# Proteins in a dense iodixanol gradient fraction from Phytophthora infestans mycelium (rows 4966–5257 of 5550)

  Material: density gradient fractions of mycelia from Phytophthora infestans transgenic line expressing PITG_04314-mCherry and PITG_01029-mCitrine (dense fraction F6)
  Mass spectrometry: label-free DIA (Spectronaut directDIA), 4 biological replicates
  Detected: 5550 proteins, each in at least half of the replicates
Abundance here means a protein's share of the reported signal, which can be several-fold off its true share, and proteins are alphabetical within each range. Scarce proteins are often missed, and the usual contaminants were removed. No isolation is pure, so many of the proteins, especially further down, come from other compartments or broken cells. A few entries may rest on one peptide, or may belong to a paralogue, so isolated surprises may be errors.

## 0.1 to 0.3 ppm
  PITG_00077 ubiquitin-specific protease, putative
  PITG_00121 sporangia induced predicted protein
  PITG_00145 histone methyltransferase, putative
  PITG_00234 conserved hypothetical protein
  PITG_00265 Mitochondrial Carrier (MC) Family
  PITG_00375 haustorium-specific membrane protein, putative
  PITG_00484 conserved hypothetical protein
  PITG_00501 conserved hypothetical protein
  PITG_00529 conserved oligomeric Golgi complex subunit 8, putative
  PITG_00574 endonuclease III-like, HhH-GPD superfamily base excision DNA repair enzyme, putative
  PITG_00576 conserved hypothetical protein
  PITG_00709 conserved hypothetical protein
  PITG_00724 conserved hypothetical protein
  PITG_00744 conserved hypothetical protein
  PITG_01104 ubiquitin thioesterase otubain
  PITG_01123 conserved hypothetical protein
  PITG_01125 Drug/Metabolite Transporter (DMT) Superfamily
  PITG_01174 conserved hypothetical protein
  PITG_01262 protein kinase, putative
  PITG_01438 conserved hypothetical protein
  PITG_01458 pyruvate dehydrogenase
  PITG_01504 protein phosphatase PP2A regulatory subunit B
  PITG_01663 conserved hypothetical protein
  PITG_01745 NEDD4-like ubiquitin ligase, putative
  PITG_01777 presenilin-like protein
  PITG_01792 conserved hypothetical protein
  PITG_01795 conserved hypothetical protein
  PITG_01809 conserved hypothetical protein
  PITG_01929 conserved hypothetical protein
  PITG_01973 conserved hypothetical protein
  PITG_01994 conserved hypothetical protein
  PITG_02044 conserved hypothetical protein
  PITG_02096 polycomb-like protein
  PITG_02106 conserved hypothetical protein
  PITG_02127 conserved hypothetical protein
  PITG_02177 metalloprotease family M48X, putative
  PITG_02202 conserved hypothetical protein
  PITG_02208 conserved hypothetical protein
  PITG_02221 thymidylate kinase
  PITG_02455 ornithine decarboxylase, putative
  PITG_02503 FAD synthetase, putative
  PITG_02626 conserved hypothetical protein
  PITG_02647 conserved hypothetical protein
  PITG_02659 serine hydrolase (FSH1)-like protein, putative
  PITG_02814 conserved hypothetical protein
  PITG_02842 CDP-alcohol phosphatidyltransferase, putative
  PITG_02849 conserved hypothetical protein
  PITG_02863 conserved hypothetical protein
  PITG_03058 cytochrome P450, putative
  PITG_03134 M96 mating-specific protein family
  PITG_03136 glycoside hydrolase, putative
  PITG_03145
  PITG_03201 tRNA pseudouridine synthase A, putative
  PITG_03275 spastin and Fidgetin-like protein
  PITG_03283 conserved hypothetical protein
  PITG_03382 conserved hypothetical protein
  PITG_03411 lysosomal beta glucosidase, putative
  PITG_03476 conserved hypothetical protein
  PITG_03524 conserved hypothetical protein
  PITG_03557 conserved hypothetical protein
  PITG_03670 conserved hypothetical protein
  PITG_03682 conserved hypothetical protein
  PITG_03827 conserved hypothetical protein
  PITG_03853 conserved hypothetical protein
  PITG_03888 conserved hypothetical protein
  PITG_03901 serine/threonine protein kinase
  PITG_03910 sulfhydryl oxidase, putative
  PITG_03966 NhaC Na:H antiporter (NhaC) family protein
  PITG_03970 conserved hypothetical protein
  PITG_04111 conserved hypothetical protein
  PITG_04262 cysteine protease family C59, putative
  PITG_04288 conserved hypothetical protein
  PITG_04372 conserved hypothetical protein
  PITG_04449 conserved hypothetical protein
  PITG_04482 Drug/Metabolite Transporter (DMT) Superfamily
  PITG_04483 conserved hypothetical protein
  PITG_04489 peroxisome assembly factor, putative
  PITG_04524 conserved hypothetical protein
  PITG_04539 conserved hypothetical protein
  PITG_04610 dolichyl-diphosphooligosaccharide-protein glycosyltransferase subunit, putative
  PITG_04638 conserved hypothetical protein
  PITG_04647 conserved hypothetical protein
  PITG_04668 polysaccharide lyase, putative
  PITG_04705 conserved hypothetical protein
  PITG_04832 conserved hypothetical protein
  PITG_04835 hypothetical protein
  PITG_04861 conserved hypothetical protein
  PITG_04878 cyclin-L1, putative
  PITG_04892 conserved hypothetical protein
  PITG_05297 conserved hypothetical protein
  PITG_05386 Zinc (Zn2)-Iron (Fe2) Permease (ZIP) Family
  PITG_05446 pyridoxal-dependent decarboxylase, putative
  PITG_05489 conserved hypothetical protein
  PITG_05541 dolichyl pyrophosphate Man9GlcNAc2 alpha-1,3-glucosyltransferase, putative
  PITG_05556 D-lactate dehydrogenase, putative
  PITG_05559 conserved hypothetical protein
  PITG_05567 kinetochore protein NDC80
  PITG_05644 phosphatidylinositol-3-phosphate 5-kinase
  PITG_05806 AP-2 complex subunit mu
  PITG_05815 ATP-binding Cassette (ABC) Superfamily
  PITG_05839 conserved hypothetical protein
  PITG_05907 conserved hypothetical protein
  PITG_06088 conserved hypothetical protein
  PITG_06129 conserved hypothetical protein
  PITG_06359 conserved hypothetical protein
  PITG_06426 conserved hypothetical protein
  PITG_06457 conserved hypothetical protein
  PITG_06698 ATP-binding Cassette (ABC) Superfamily
  PITG_06703 conserved hypothetical protein
  PITG_06760 conserved hypothetical protein
  PITG_06917 Phosphatidylinositol-3-phosphate5- kinase (Fab-like
  PITG_06938 conserved hypothetical protein
  PITG_07061 ubiquitin-conjugating enzyme E2, putative
  PITG_07068 conserved hypothetical protein
  PITG_07175 conserved hypothetical protein
  PITG_07241 Monovalent Cation:Proton Antiporter-1 (CPA1) Family
  PITG_07280 conserved hypothetical protein
  PITG_07297 conserved hypothetical protein
  PITG_07325 conserved hypothetical protein
  PITG_07337 conserved hypothetical protein
  PITG_07686 conserved hypothetical protein
  PITG_07775 splicing factor 3B subunit, putative
  PITG_07826 hypothetical protein
  PITG_07896 sulfatase-like protein
  PITG_07926 glycoprotein-N-acetylgalactosamine 3-beta-galactosyltransferase, putative
  PITG_07968 protein kinase, putative
  PITG_08043 conserved hypothetical protein
  PITG_08070 Crinkler (CRN) family protein
  PITG_08373 serine hydrolase (FSH1)-like protein, putative
  PITG_08426 glycoprotein-N-acetylgalactosamine 3-beta-galactosyltransferase, putative
  PITG_08431 diacylglycerol acyltransferase, putative
  PITG_08469 conserved hypothetical protein
  PITG_08503 conserved hypothetical protein
  PITG_08602 conserved hypothetical protein
  PITG_08687 Mitochondrial Carrier (MC) Family
  PITG_08766 demethylmenaquinone methyltransferase, putative
  PITG_08885 conserved hypothetical protein
  PITG_09307 conserved hypothetical protein
  PITG_09362 conserved hypothetical protein
  PITG_09597 conserved hypothetical protein
  PITG_09599 2OG-Fe(II) oxygenase superfamily protein
  PITG_09609 conserved hypothetical protein
  PITG_09724 conserved hypothetical protein
  PITG_09767 conserved hypothetical protein
  PITG_09990 dolichyldiphosphatase, putative
  PITG_09996 conserved hypothetical protein
  PITG_09998 conserved hypothetical protein
  PITG_10039 conserved hypothetical protein
  PITG_10086 conserved hypothetical protein
  PITG_10153 conserved hypothetical protein
  PITG_10212 ADP-ribosylation factor family
  PITG_10288 conserved hypothetical protein
  PITG_10298 conserved hypothetical protein
  PITG_10331 conserved hypothetical protein
  PITG_10508 programmed cell death protein 2, putative
  PITG_10601 molybdenum cofactor biosynthesis protein 1 A
  PITG_10648 conserved hypothetical protein
  PITG_10783 CorA Metal Ion Transporter (MIT) Family
  PITG_10871 U1 small nuclear ribonucleoprotein C, putative
  PITG_10898 conserved hypothetical protein
  PITG_10902 conserved hypothetical protein
  PITG_10905 conserved hypothetical protein
  PITG_10913 conserved hypothetical protein
  PITG_11037 conserved hypothetical protein
  PITG_11108 conserved hypothetical protein
  PITG_11187 malate synthase, putative
  PITG_11274 long-chain-fatty-acid-CoA ligase, putative
  PITG_11448 conserved hypothetical protein
  PITG_11463 carbohydrate-binding protein, putative
  PITG_11476 conserved hypothetical protein
  PITG_11537 mannosyl-oligosaccharide alpha-1,2-mannosidase, putative
  PITG_11733 pantothenate kinase, putative
  PITG_11735 conserved hypothetical protein
  PITG_11753 conserved hypothetical protein
  PITG_11877 conserved hypothetical protein
  PITG_11890 putative GPI-anchored serine-threonine rich hypothetical protein
  PITG_11891 conserved hypothetical protein
  PITG_11922 epoxide hydrolase, putative
  PITG_12041 cysteine protease family C01A, putative
  PITG_12149 conserved hypothetical protein
  PITG_12238 hypothetical protein
  PITG_12241 conserved hypothetical protein
  PITG_12521 vacuolar protein sorting-associated protein 35, putative
  PITG_12563 Mitochondrial Carrier (MC) Family
  PITG_12578 acyl-CoA desaturase 1
  PITG_12676 cyclin-like protein
  PITG_12754 dynein light chain 2B
  PITG_12852 conserved hypothetical protein
  PITG_12906 conserved hypothetical protein
  PITG_12996 conserved hypothetical protein
  PITG_13225 conserved hypothetical protein
  PITG_13226 conserved hypothetical protein
  PITG_13228 conserved hypothetical protein
  PITG_13336 DNA2-like helicase
  PITG_13447 conserved hypothetical protein
  PITG_13548 conserved hypothetical protein
  PITG_13625 conserved hypothetical protein
  PITG_13634 conserved hypothetical protein
  PITG_13635 choline transporter-like protein
  PITG_13657 conserved hypothetical protein
  PITG_13664 conserved hypothetical protein
  PITG_13672 conserved hypothetical protein
  PITG_13828 histone H3
  PITG_13833 conserved hypothetical protein
  PITG_13840 conserved hypothetical protein
  PITG_13975 hypothetical protein
  PITG_14021 hypothetical protein
  PITG_14022 conserved hypothetical protein
  PITG_14043 conserved hypothetical protein
  PITG_14279 conserved hypothetical protein
  PITG_14390 conserved hypothetical protein
  PITG_14453 conserved hypothetical protein
  PITG_14483 conserved hypothetical protein
  PITG_14565 conserved hypothetical protein
  PITG_14585 conserved hypothetical protein
  PITG_14611 conserved hypothetical protein
  PITG_14643 conserved hypothetical protein
  PITG_14699 phosphatidylserine synthase, putative
  PITG_14731 conserved hypothetical protein
  PITG_14810 conserved hypothetical protein
  PITG_14911 mitochondrial folate transporter/carrier, putative
  PITG_14924 conserved hypothetical protein
  PITG_14943 conserved hypothetical protein
  PITG_15079 conserved hypothetical protein
  PITG_15196 conserved hypothetical protein
  PITG_15322 conserved hypothetical protein
  PITG_15566 RNA polymerase I-specific transcription initiation factor rrn3, putative
  PITG_15642 conserved hypothetical protein
  PITG_15695 conserved hypothetical protein
  PITG_15745 adhesin-like protein
  PITG_15748 conserved hypothetical protein
  PITG_15889 serine protease family S54, putative
  PITG_15923 conserved hypothetical protein
  PITG_16055 lysosomal Pro-X carboxypeptidase, putative
  PITG_16100 cryptochrome, putative
  PITG_16103 Major Facilitator Superfamily (MFS)
  PITG_16115 conserved hypothetical protein
  PITG_16208 conserved hypothetical protein
  PITG_16317 regulator of microtubule dynamics protein, putative
  PITG_16511 conserved hypothetical protein
  PITG_16526 DNA-directed RNA polymerases III 12.5 kDa polypeptide
  PITG_16556 elongation factor Tu GTP-binding domain-containing protein, putative
  PITG_16665 isopentenyl pyrophosphate:dimethyllallyl pyrophosphate isomerase, putative
  PITG_16791 conserved hypothetical protein
  PITG_16917 conserved hypothetical protein
  PITG_16963 transglutaminase elicitor M81C
  PITG_16976 conserved hypothetical protein
  PITG_17030 conserved hypothetical protein
  PITG_17097 conserved hypothetical protein
  PITG_17105 conserved hypothetical protein
  PITG_17249 Chloride Channel (ClC) Family
  PITG_17254 conserved hypothetical protein
  PITG_17383 hsp70-like protein
  PITG_17460 DEAD/DEAH box RNA helicase, putative
  PITG_17719 iron-sulfur cluster assembly protein, putative
  PITG_17884 conserved hypothetical protein
  PITG_17910 conserved hypothetical protein
  PITG_17982 conserved hypothetical protein
  PITG_18007 CDP-alcohol phosphatidyltransferase, putative
  PITG_18008 conserved hypothetical protein
  PITG_18105 putative GPI mannosyltransferase
  PITG_18786 conserved hypothetical protein
  PITG_18798 conserved hypothetical protein
  PITG_19123 conserved hypothetical protein
  PITG_19142 alkylated DNA repair protein alkB-like protein
  PITG_19147 conserved hypothetical protein
  PITG_19441 ATP-binding Cassette (ABC) Superfamily
  PITG_19509 Crinkler (CRN) family protein
  PITG_19949 ubiquinone/menaquinone biosynthesis methyltransferase ubiE
  PITG_19970 conserved hypothetical protein
  PITG_20223 carbohydrate esterase, putative
  PITG_20263 conserved hypothetical protein
  PITG_20293 hypothetical protein
  PITG_20316 exportin-like protein
  PITG_20348 kinesin-like protein
  PITG_20558 conserved hypothetical protein
  PITG_20675 conserved hypothetical protein
  PITG_20854 conserved hypothetical protein
  PITG_21114 conserved hypothetical protein
  PITG_21170 conserved hypothetical protein
  PITG_21269 conserved hypothetical protein
  PITG_21350 conserved hypothetical protein
  PITG_21458 conserved hypothetical protein
  PITG_21842 conserved hypothetical protein
  PITG_21914 conserved hypothetical protein
  PITG_22016 conserved hypothetical protein
  PITG_22164 conserved hypothetical protein
  PITG_22225 conserved hypothetical protein
  PITG_22328 conserved hypothetical protein
  PITG_22538 conserved hypothetical protein
  PITG_22857 DNA repair protein RAD5, SWI/SNF-related matrix-associated actin-dependent regulator of chromatin, putative
  PITG_23128 katanin p80 subunit